CAR 6:0;OH

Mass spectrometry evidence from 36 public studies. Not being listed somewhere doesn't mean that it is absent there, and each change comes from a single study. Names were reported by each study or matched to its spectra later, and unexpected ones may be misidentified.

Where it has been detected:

blood plasma (Homo sapiens) — 12 studies
skeletal muscle (Bos taurus) — 2 studies
blood plasma (Mus musculus) — 2 studies
right ventricle (Rattus norvegicus) — 2 studies
MDCK cells (Canis lupus familiaris) — 1 study
larva (Danio rerio) — 1 study
blood serum (Homo sapiens) — 1 study
cerebrospinal fluid (Homo sapiens) — 1 study
melanoma xenograft tumor (Homo sapiens with Mus musculus) — 1 study
urine (Homo sapiens) — 1 study
HOG cells (Homo sapiens) — 1 study
saliva (Homo sapiens) — 1 study
neutrophils (Homo sapiens) — 1 study
left ventricle (Homo sapiens) — 1 study
blood plasma (Mus musculus with Plasmodium chabaudi) — 1 study
colon (Mus musculus) — 1 study
intestinal epithelial cells (Mus musculus) — 1 study
cultured kidney cells (Mus musculus) — 1 study
heart (Mus musculus) — 1 study
blood serum (Mus musculus) — 1 study
kidney (Mus musculus) — 1 study
colon mucosa (Mus musculus) — 1 study
liver (Mus musculus) — 1 study
feces (Mus musculus) — 1 study
cerebral cortex (Mus musculus) — 1 study
blood plasma (Rattus norvegicus) — 1 study
feces (microbial community with Homo sapiens) — 1 study

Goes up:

LCT-MCT ketogenic diet vs control diet [plasma of mice bearing A375 human melanoma xenografts]: 2.5× (n=10)
LCT-MCT ketogenic diet vs control diet [plasma of mice bearing WM3000 human melanoma xenografts]: 2.8× (n=12)
LCT-MCT ketogenic diet vs control diet [plasma of mice bearing WM3311 human melanoma xenografts]: 1.6× (n=10)
IDH1 R132H vs empty vector, both with DMSO [human HOG oligodendroglioma cells expressing IDH1 R132H vs human HOG oligodendroglioma cells expressing empty vector]: 1.9× (n=8)
ndufs2-/- vs wild type [whole 7-day-old zebrafish larvae]: 6.8× (n=3)
LCT-MCT ketogenic diet vs control diet [WM3311 human melanoma xenograft tumors in mice]: 1.7× (n=9)
long-chain triglyceride ketogenic diet vs control diet [WM47 human melanoma xenograft tumors in mice]: 1.6× (n=7)

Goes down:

high-cellulose purified diet vs low-fiber purified diet, both with anti-PD-1 [feces of female C57BL/6J mice bearing subcutaneous tumors]: 3× (n=6)
high-cellulose purified diet with 1.9% inulin vs low-fiber purified diet, both with anti-PD-1 [feces of female C57BL/6J mice bearing subcutaneous tumors]: 2.3× (n=6)
high-cellulose purified diet with 8% inulin vs low-fiber purified diet, both with anti-PD-1 [feces of female C57BL/6J mice bearing subcutaneous tumors]: 3.1× (n=6)
SLU-PP-915 vs vehicle, both after transverse aortic constriction [heart tissue of mice]: 9.1× (n=5)
BAY 2402234 vs DMSO, in IDH1 R132H cells [human HOG oligodendroglioma cells expressing IDH1 R132H]: 2.5× (n=8)